## Pentatricopeptide repeat-containing protein At3g04760, chloroplastic (At3g04760), Arabidopsis thaliana

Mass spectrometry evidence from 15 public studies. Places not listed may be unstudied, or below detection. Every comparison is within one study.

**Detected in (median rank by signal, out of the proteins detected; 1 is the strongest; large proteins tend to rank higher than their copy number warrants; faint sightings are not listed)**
seedling — rank 2800 of 5400 (7 studies, 670 to 4000)
shoot — rank 2700 of 4800 (2 studies, 2400 to 3000)
whole plant — rank 4300 of 7500 (2 studies, 3100 to 5400)

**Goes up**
gun1-101 clpc1 double mutant (20 days) vs wild type (11 days), in seedlings of Arabidopsis thaliana Col-0: quantified only in gun1 clpc1 double (n=3)
nitrogen starvation vs control with nitrogen, in Arabidopsis thaliana Col-0 plants: 2.9x (n=4)

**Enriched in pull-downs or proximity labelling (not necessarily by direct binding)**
GFP-AGO1 pull-down vs Col-0 (no GFP) control pull-down, both after 1 h at 37°C, in anti-GFP pull-downs from Arabidopsis thaliana seedlings: quantified only in GFP-AGO1 bait (n=4)
TML-GFP pull-down vs Col-0 control pull-down, in anti-GFP pull-downs from 5-day-old Arabidopsis thaliana seedlings: quantified only in TML-GFP bait (n=3)
ACINUS-VENUS-TurboID pull-down vs YFP-TurboID control pull-down, in anti-GFP pull-downs from nucleus-enriched extracts of 10-day-old Arabidopsis thaliana seedlings: quantified only in ACINUS bait (n=3)